**Cytosolic non-specific dipeptidase (412393) in Apis mellifera**

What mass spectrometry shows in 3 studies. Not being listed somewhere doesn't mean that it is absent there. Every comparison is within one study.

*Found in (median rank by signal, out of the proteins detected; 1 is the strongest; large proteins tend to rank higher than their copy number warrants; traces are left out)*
• whole body	#210 of 1700 (1 study)
• venom	#200 of 450 (1 study)
• sperm	#880 of 3400 (1 study)